**POL31, DNA polymerase delta small subunit, Saccharomyces cerevisiae**

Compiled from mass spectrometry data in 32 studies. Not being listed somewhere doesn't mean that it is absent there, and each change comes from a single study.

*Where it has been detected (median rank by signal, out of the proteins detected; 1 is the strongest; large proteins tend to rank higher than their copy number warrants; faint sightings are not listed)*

cultured cells [no. 2200 of 3800 (30 studies, middle half 1700 to 2500)]

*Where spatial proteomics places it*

nucleus [yeast cells]

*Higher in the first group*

Saccharomyces cerevisiae W303-derived yeast cells; atg13 deletion vs wild type, both under nitrogen starvation: 1.5-fold (n=3)

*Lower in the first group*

soluble fraction of Saccharomyces cerevisiae cultures; 46 °C for 30 min vs 25 °C: quantified only in 25 °C (n=3)